ATP5PF – ATP synthase peripheral stalk subunit F6, mitochondrial in Homo sapiens (entries 1 to 296 of 889)

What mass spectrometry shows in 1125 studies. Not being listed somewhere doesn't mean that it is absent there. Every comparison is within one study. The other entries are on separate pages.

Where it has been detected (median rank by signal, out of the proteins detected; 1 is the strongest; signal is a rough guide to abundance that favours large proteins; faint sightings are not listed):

- intestine	no. 75 of 2200 (1 study)
- interventricular septum	no. 130 of 5400 (1 study)
- type 1 skeletal muscle fibers	no. 100 of 1900 (1 study)
- glioblastoma primary cells	no. 140 of 3200 (1 study)
- mammary xenograft tumor (Homo sapiens with Mus musculus)	no. 220 of 8100 (1 study)
- induced hepatocytes	no. 220 of 5900 (1 study)
- bile duct	no. 200 of 4600 (1 study)
- occipital cortex	no. 200 of 3800 (1 study)
- left atrium	no. 240 of 5300 (1 study)
- amniotic fluid cells	no. 170 of 2700 (1 study)
- cardiac microtissue	no. 190 of 3300 (1 study)
- SK-N-BE(2)-C cells	no. 240 of 4700 (1 study)
- jejunal enterocytes	no. 280 of 6200 (1 study)
- skeletal muscle fibers	no. 170 of 2200 (7 studies, 89 to 990)
- right atrial appendage	no. 240 of 3900 (1 study)
- muscle-tendon tissue	no. 210 of 3000 (1 study)
- sensorimotor cortex	no. 220 of 3200 (1 study)
- left ventricle	no. 270 of 5000 (5 studies, 120 to 2000)
- colon goblet cells	no. 330 of 6800 (1 study)
- heart left ventricle	no. 230 of 3100 (5 studies, 100 to 260)
- myocardium	no. 220 of 2800 (1 study)
- parietal cortex	no. 260 of 3700 (1 study)
- neural retina	no. 120 of 810 (1 study)
- temporal lobe	no. 270 of 3800 (1 study)
- right atrium	no. 330 of 5200 (2 studies, 240 to 410)
- 2-cell embryo	no. 350 of 6100 (1 study)
- HCC1937 cells	no. 300 of 4100 (1 study)
- HepaRG cells	no. 220 of 2200 (3 studies, 120 to 610)
- germinal vesicle oocytes	no. 380 of 6000 (1 study)
- OVCAR-3 cells	no. 420 of 7300 (3 studies, 170 to 950)
- neurons	no. 370 of 5800 (1 study)
- blastocyst	no. 370 of 5800 (1 study)
- glioblastoma tumor	no. 280 of 3100 (1 study)
- leukemic stem/progenitor cells	no. 460 of 7800 (1 study)
- middle temporal gyrus	no. 300 of 3200 (1 study)
- HD-MB03 cells	no. 350 of 4300 (2 studies, 260 to 440)
- double-positive cells	no. 400 of 5800 (1 study)
- inner foreskin	no. 130 of 580 (1 study)
- circulating osteoprogenitor cells	no. 290 of 2900 (1 study)
- mature monocyte-derived dendritic cells	no. 340 of 3800 (1 study)
- BeWo b30 cells	no. 350 of 4000 (1 study)
- H1944 cells	no. 290 of 2700 (1 study)
- mobilized peripheral blood CD34+ cells	no. 510 of 8300 (1 study)
- amygdala	no. 240 of 1700 (1 study)
- medulla oblongata	no. 310 of 2900 (1 study)
- bone marrow plasma cells	no. 420 of 4900 (2 studies, 340 to 500)
- KMS-34 cells	no. 410 of 4700 (1 study)
- OV231 cells	no. 510 of 7200 (1 study)
- HGEK-16 gingival keratinocytes (Homo sapiens with Aggregatibacter actinomycetemcomitans)	no. 350 of 3300 (1 study)
- HGEK-16 gingival keratinocytes (Homo sapiens with Aggregatibacter aphrophilus)	no. 360 of 3300 (1 study)
- HGEK-16 gingival keratinocytes (Homo sapiens with Aggregatibacter aphrophilus with Aggregatibacter actinomycetemcomitans)	no. 360 of 3300 (1 study)
- telencephalic organoids	no. 490 of 5900 (1 study)
- prefrontal cortex	no. 590 of 8500 (1 study)
- type 2 skeletal muscle fibers	no. 280 of 1900 (1 study)
- heart	no. 340 of 2800 (5 studies, 150 to 1100)
- HEK293 Flp-In cells	no. 590 of 8400 (1 study)
- H460 cells	no. 350 of 3000 (1 study)
- ileum	no. 390 of 3500 (1 study)
- skin organoid epidermis	no. 550 of 7100 (1 study)
- adrenal gland	no. 400 of 3600 (1 study)
- HEL cells	no. 490 of 5500 (1 study)
- neutrophils	no. 380 of 3200 (3 studies, 190 to 1700)
- outer foreskin	no. 160 of 600 (1 study)
- duodenum	no. 250 of 1300 (2 studies, 230 to 260)
- LP-1 cells	no. 610 of 8100 (1 study)
- cerebral cortex	no. 500 of 5500 (5 studies, 390 to 3400)
- iPSC-derived cardiomyocytes	no. 540 of 6000 (7 studies, 130 to 1600)
- C3A cells	no. 410 of 3400 (1 study)
- SK-HEP-1 cells	no. 420 of 3600 (1 study)
- HMy2.C1R cells	no. 620 of 7700 (1 study)
- cardiac organoids	no. 510 of 5200 (2 studies, 490 to 540)
- jejunal mucosa	no. 570 of 6400 (1 study)
- CuFi-5 cells	no. 430 of 3700 (1 study)
- HK-2 cells	no. 480 of 4600 (2 studies, 370 to 600)
- HGEK-16 gingival keratinocytes	no. 400 of 3100 (1 study)
- monocyte-derived mature dendritic cells	no. 450 of 3900 (1 study)
- hippocampus	no. 400 of 3000 (2 studies, 190 to 610)
- RH36 cells	no. 480 of 4300 (1 study)
- IMR-32 cells	no. 420 of 3200 (1 study)
- 451Lu cells	no. 480 of 4000 (1 study)
- T24 cells	no. 590 of 6100 (2 studies, 240 to 940)
- skin mast cells	no. 410 of 2900 (1 study)
- melanoma tumor	no. 400 of 2700 (1 study)
- RPMI-8226 cells	no. 540 of 4900 (3 studies, 310 to 610)
- pancreatic islets	no. 570 of 5200 (2 studies, 570 to 580)
- alveolar type 2 epithelial cells	no. 410 of 2600 (1 study)
- transplanted colon organoids	no. 550 of 4700 (1 study)
- adipose tissue mast cells	no. 440 of 3000 (1 study)
- prostate cancer cells	no. 680 of 7100 (3 studies, 230 to 1100)
- bronchoalveolar lavage fluid	no. 560 of 4600 (1 study)
- subcutaneous adipose tissue	no. 500 of 3600 (2 studies, 430 to 570)
- cerebellar cortex	no. 320 of 1500 (1 study)
- BT40 cells	no. 570 of 4600 (1 study)
- T cells	no. 520 of 3700 (3 studies, 450 to 660)
- skull	no. 610 of 5100 (1 study)
- exocrine pancreas	no. 660 of 5800 (2 studies, 590 to 720)
- HUVEC	no. 750 of 7500 (4 studies, 410 to 2100)
- CD4+CCR6+ T cells	no. 610 of 5000 (1 study)
- substantia nigra	no. 490 of 3200 (4 studies, 240 to 590)
- EBC-1 cells	no. 620 of 5000 (2 studies, 390 to 840)
- kidney organoids	no. 520 of 3500 (1 study)
- skin-derived mast cells	no. 570 of 4100 (1 study)
- Huh7 xenograft tumor (Homo sapiens with Mus musculus)	no. 590 of 4400 (1 study)
- pancreatic cancer cell lines	no. 530 of 3500 (1 study)
- left atrial appendage	no. 420 of 2200 (1 study)
- NT2 cells	no. 710 of 6100 (2 studies, 220 to 1200)
- high-grade glioma	no. 540 of 3500 (2 studies, 290 to 790)
- skeletal muscle	no. 410 of 2000 (12 studies, middle half 260 to 580)
- VL-17A cells	no. 720 of 6100 (1 study)
- HEK293T cells (Homo sapiens with Severe acute respiratory syndrome coronavirus 2)	no. 670 of 5200 (1 study)
- OPM-2 cells	no. 840 of 8100 (1 study)
- jejunal enteroids	no. 780 of 6700 (1 study)
- peripheral blood leukocytes	no. 610 of 4100 (1 study)
- iPSC-derived retinal pigment epithelium	no. 840 of 7600 (1 study)
- neural progenitor cells	no. 740 of 5700 (5 studies, 500 to 2300)
- iPSC-derived macrophages	no. 780 of 6400 (2 studies, 580 to 990)
- endometrium	no. 620 of 4000 (1 study)
- QH cells	no. 590 of 3500 (1 study)
- AML cells	no. 730 of 5400 (2 studies, 86 to 1400)
- LM3 cells	no. 730 of 5300 (1 study)
- THP-1 cells (Homo sapiens with Mycobacterium marinum)	no. 560 of 3100 (1 study)
- AMO-1 cells	no. 630 of 3900 (2 studies, 110 to 1200)
- SK-N-SH cells	no. 590 of 3300 (1 study)
- kidney tubulointerstitium	no. 850 of 6800 (1 study)
- colon organoids	no. 720 of 4800 (2 studies, 630 to 810)
- epidermis of skin equivalent	no. 630 of 3700 (1 study)
- brainstem organoids	no. 590 of 3000 (1 study)
- SK-OV-3 cells	no. 580 of 2900 (5 studies, 220 to 2600)
- SKOV3-IP1 cells	no. 860 of 6300 (1 study)
- Huh-7 Lunet cells	no. 560 of 2700 (1 study)
- tonsil	no. 650 of 3600 (2 studies, 480 to 830)
- occipital artery	no. 700 of 4200 (1 study)
- vertebra	no. 830 of 5700 (1 study)
- dermis	no. 310 of 810 (1 study)
- regulatory T cells	no. 620 of 3100 (1 study)
- embryonic stem cells	no. 920 of 6900 (5 studies, 560 to 2900)
- MM.1S cells	no. 820 of 5400 (7 studies, 550 to 2300)
- urinary bladder	no. 750 of 4600 (1 study)
- A2780 cells	no. 870 of 6100 (4 studies, 620 to 2900)
- SCC-25 cells	no. 640 of 3300 (1 study)
- NCI-H292 cells	no. 510 of 2000 (1 study)
- MDA-MB-415 cells	no. 720 of 4000 (1 study)
- SK-BR-3 cells	no. 840 of 5600 (3 studies, 350 to 2800)
- hepatocytes	no. 680 of 3500 (7 studies, 450 to 940)
- CD34+ hematopoietic stem/progenitor cells	no. 950 of 7000 (1 study)
- Flp-In 293 cells	no. 1000 of 7700 (1 study)
- HSMM-C3 cells	no. 730 of 4100 (1 study)
- anus	no. 580 of 2600 (1 study)
- myotubes	no. 580 of 2500 (1 study)
- SU-DIPGXIII cells	no. 580 of 2600 (1 study)
- KCNR cells	no. 1100 of 8700 (1 study)
- Ramos cells	no. 770 of 4500 (5 studies, 420 to 1600)
- low-grade serous ovarian carcinoma cell lines	no. 850 of 5500 (1 study)
- T-ALL cells	no. 800 of 4800 (2 studies, 550 to 1000)
- keratinocytes	no. 740 of 4100 (4 studies, 500 to 1200)
- HUVEC-CS cells	no. 900 of 5900 (1 study)
- MCF10A cells	no. 670 of 3300 (10 studies, middle half 480 to 890)
- MEG-01 cells	no. 1000 of 7300 (2 studies, 570 to 1400)
- B-ALL cells	no. 500 of 1800 (1 study)
- H1975 cells	no. 650 of 3000 (1 study)
- Huh7 cells (Homo sapiens with Severe acute respiratory syndrome coronavirus 2)	no. 760 of 4200 (1 study)
- lung adenocarcinoma cells	no. 1000 of 7100 (2 studies, 630 to 1400)
- HFF-1 cells	no. 870 of 5400 (3 studies, 850 to 2100)
- pancreatic tumor	no. 1000 of 7600 (3 studies, 800 to 1900)
- HFFF2 cells (Homo sapiens with Human betaherpesvirus 5)	no. 990 of 6800 (1 study)
- HFF-1 cells (Homo sapiens with Human betaherpesvirus 5)	no. 850 of 5100 (1 study)
- Kasumi-1 cells	no. 870 of 5200 (2 studies, 410 to 1300)
- SK-N-SH cells (Homo sapiens with West Nile virus)	no. 680 of 3200 (1 study)
- iPSC-derived midbrain dopaminergic neurons	no. 1000 of 6800 (2 studies, 330 to 1700)
- SK-MEL-239 cells	no. 830 of 4700 (1 study)
- THP-1 cells	no. 810 of 4400 (11 studies, middle half 660 to 1300)
- myospheres	no. 600 of 2500 (1 study)
- frontal lobe	no. 660 of 3000 (1 study)
- ileal surface epithelium	no. 400 of 1100 (1 study)
- colon	no. 810 of 4300 (7 studies, 510 to 2700)
- HT-29 cells	no. 1100 of 7500 (5 studies, 960 to 2500)
- chronic lymphocytic leukemia cells	no. 790 of 4000 (2 studies, 620 to 960)
- Mast97 cells	no. 1200 of 8700 (1 study)
- SK-N-SH cells (Homo sapiens with Japanese encephalitis virus)	no. 710 of 3200 (1 study)
- memory T cells	no. 940 of 5500 (1 study)
- dental pulp	no. 370 of 870 (1 study)
- OV81.2 cells	no. 1100 of 7200 (1 study)
- granulosa cells	no. 750 of 3400 (3 studies, 490 to 970)
- monocyte-derived mature dendritic cells (Homo sapiens with Human alphaherpesvirus 2)	no. 800 of 3900 (1 study)
- white matter	no. 640 of 2500 (4 studies, 370 to 800)
- synovial fibroblasts	no. 820 of 4100 (2 studies, 440 to 1200)
- MEL202 R625G-DEG cells	no. 1200 of 7900 (1 study)
- paraganglioma	no. 760 of 3500 (1 study)
- frontal cortex	no. 770 of 3500 (6 studies, 290 to 1800)
- intrahepatic cholangiocarcinoma cell lines	no. 670 of 2700 (1 study)
- gastric cancer cell lines	no. 1100 of 7500 (1 study)
- Huh7 cells	no. 1000 of 6500 (11 studies, middle half 510 to 1700)
- MAST109 cells	no. 1200 of 8700 (1 study)
- right ventricle myocardium	no. 670 of 2600 (1 study)
- THP-1 cells (Homo sapiens with Semliki Forest virus)	no. 920 of 4900 (1 study)
- OMM2.5 cells	no. 760 of 3400 (1 study)
- PEO1 cells	no. 1000 of 6300 (1 study)
- conventional CD4+ T cells	no. 720 of 3000 (1 study)
- A375R cells	no. 990 of 5600 (1 study)
- AsPC-1 cells	no. 900 of 4600 (2 studies, 590 to 1200)
- monocyte-derived mature dendritic cells (Homo sapiens with Human alphaherpesvirus 1)	no. 830 of 3900 (1 study)
- soleus muscle	no. 910 of 4700 (2 studies, 240 to 1600)
- KARPAS-45 cells	no. 770 of 3400 (1 study)
- MRC-5 cells (Homo sapiens with Simian adenovirus Y25 with Severe acute respiratory syndrome coronavirus 2)	no. 1000 of 5900 (1 study)
- BEAS-2B cells	no. 670 of 2500 (1 study)
- colon mucosa	no. 770 of 3300 (3 studies, 630 to 800)
- adipose-derived stem cells	no. 750 of 3100 (1 study)
- colon cancer cells	no. 1100 of 6100 (1 study)
- placenta	no. 610 of 2000 (2 studies, 570 to 640)
- THP-1 macrophages	no. 980 of 5200 (8 studies, middle half 740 to 1200)
- monocyte-derived macrophages	no. 850 of 3900 (8 studies, middle half 260 to 1000)
- hepatic stellate cells	no. 1100 of 6400 (1 study)
- colorectal cancer organoids	no. 1100 of 6200 (3 studies, 450 to 3200)
- placental villi	no. 780 of 3200 (1 study)
- monocytes	no. 800 of 3400 (2 studies, 780 to 820)
- SW48 cells	no. 800 of 3400 (1 study)
- naive T cells	no. 1000 of 5400 (1 study)
- mature monocyte-derived dendritic cells (Homo sapiens with human herpesvirus 1)	no. 850 of 3800 (1 study)
- NCI-H23 cells	no. 1100 of 6100 (2 studies, 840 to 1300)
- HSC-6 cells	no. 790 of 3200 (1 study)
- RD cells	no. 1200 of 7700 (2 studies, 1000 to 1400)
- mature monocyte-derived dendritic cells (Homo sapiens with human herpesvirus 2)	no. 860 of 3800 (1 study)
- induced pluripotent stem cells	no. 1200 of 7000 (16 studies, middle half 730 to 2600)
- umbilical cord blood	no. 650 of 2200 (1 study)
- endothelial colony forming cells	no. 1300 of 8300 (1 study)
- cortex-derived Silk-Ovarioids	no. 340 of 580 (1 study)
- CD3+ T cells	no. 780 of 3100 (1 study)
- ovary	no. 840 of 3600 (2 studies, 640 to 1000)
- proximal tubular epithelial cells	no. 1100 of 6400 (1 study)
- head and neck squamous cell carcinoma tumor	no. 1400 of 9200 (1 study)
- brain	no. 940 of 4500 (4 studies, 260 to 2100)
- acute myeloid leukemia cells	no. 920 of 4300 (1 study)
- placental villi (Homo sapiens with Zika virus)	no. 800 of 3200 (1 study)
- H1688 cells	no. 660 of 2200 (1 study)
- dorsolateral prefrontal cortex	no. 760 of 2800 (1 study)
- iPSC-derived cardiomyocyte differentiation culture	no. 950 of 4400 (1 study)
- temporal artery	no. 930 of 4200 (1 study)
- LUHMES cells	no. 990 of 4700 (2 studies, 460 to 1500)
- SH-SY5Y cells	no. 1200 of 7100 (12 studies, middle half 950 to 2100)
- iPSC-derived podocytes	no. 840 of 3400 (1 study)
- OCI-AML2 cells	no. 1100 of 5200 (2 studies, 760 to 1400)
- thymus	no. 810 of 3100 (1 study)
- Ewing sarcoma cells	no. 1300 of 7300 (1 study)
- T47D cells	no. 900 of 3800 (7 studies, 130 to 3600)
- medulloblastoma	no. 1300 of 7700 (2 studies, 1200 to 1400)
- U251 cells	no. 1100 of 5400 (3 studies, 1100 to 1900)
- hepatocyte spheroids	no. 840 of 3200 (3 studies, 820 to 970)
- meningioma	no. 310 of 450 (1 study)
- MIA PaCa-2 cells	no. 1000 of 5000 (10 studies, middle half 840 to 1600)
- HepG2 cells	no. 1200 of 6700 (17 studies, middle half 640 to 1500)
- MRC-5 cells	no. 1000 of 4700 (2 studies, 900 to 1200)
- induced neurons	no. 1300 of 7600 (3 studies, 730 to 1400)
- QBI-293 cells	no. 1300 of 7000 (1 study)
- A375 cells	no. 1100 of 5800 (11 studies, middle half 1000 to 3100)
- monocyte-derived dendritic cells	no. 690 of 2100 (1 study)
- aortic smooth muscle cells	no. 1100 of 5300 (1 study)
- MV4-11 cells	no. 1200 of 6300 (6 studies, 760 to 3500)
- coronary artery	no. 450 of 880 (1 study)
- C1R cells	no. 720 of 2200 (1 study)
- liver	no. 1100 of 4800 (17 studies, middle half 750 to 1400)
- neuroblastoma cells	no. 940 of 3800 (1 study)
- OCI-Ly1 cells	no. 1400 of 7900 (1 study)
- CCRF-CEM cells	no. 930 of 3600 (1 study)
- HL-60 cells	no. 1100 of 5400 (5 studies, 690 to 1500)
- HFFF2 cells	no. 1300 of 6700 (1 study)
- HEK293T cells	no. 1100 of 5400 (33 studies, middle half 870 to 2000)
- SW480 cells	no. 1300 of 7200 (4 studies, 510 to 2800)
- OCI-AML3 cells	no. 1100 of 5200 (2 studies, 670 to 1600)
- HSB-2 cells	no. 890 of 3300 (1 study)
- Jurkat cells	no. 1100 of 5000 (16 studies, middle half 930 to 1600)
- Hs 766T cells	no. 760 of 2400 (2 studies, 550 to 980)
- red blood cells	no. 360 of 550 (1 study)
- N/TERT-1 keratinocytes	no. 1300 of 6900 (1 study)
- lentoid bodies	no. 1500 of 8700 (1 study)
- H441 cells	no. 1200 of 5500 (2 studies, 540 to 1800)
- skeletal muscle myotubes	no. 910 of 3400 (2 studies, 590 to 1200)
- HPB-ALL cells	no. 890 of 3200 (1 study)
- HaCaT cells	no. 980 of 3900 (7 studies, 550 to 1800)
- medulloblastoma tumor	no. 1400 of 8300 (1 study)
- fibroblasts (Homo sapiens with human cytomegalovirus)	no. 1300 of 6600 (1 study)
- iPSC-derived dopaminergic neurons	no. 1500 of 8800 (1 study)
- A549 cells (Homo sapiens with Severe acute respiratory syndrome coronavirus 2)	no. 1100 of 4500 (3 studies, 1000 to 3500)
- prostate	no. 800 of 2500 (3 studies, 680 to 1100)
- SUP-T1 cells	no. 820 of 2700 (2 studies, 740 to 910)
- P12-ICHIKAWA cells	no. 920 of 3300 (1 study)
- CD8+ T cells	no. 710 of 2000 (2 studies, 550 to 860)
- medulla-derived Silk-Ovarioids	no. 380 of 580 (1 study)
- premotor cortex	no. 970 of 3700 (1 study)
- HEK293 cells	no. 1200 of 5400 (35 studies, middle half 800 to 1600)
- PEER cells	no. 930 of 3400 (1 study)
- TEX cells	no. 1300 of 6800 (1 study)
- HEK293A cells	no. 1100 of 4400 (1 study)
- epiretinal membrane	no. 550 of 1200 (1 study)
- SK-N-SH cells (Homo sapiens with Severe acute respiratory syndrome coronavirus 2)	no. 1100 of 4600 (1 study)
- ALL-SIL cells	no. 930 of 3300 (1 study)
- seminal vesicle	no. 690 of 1800 (1 study)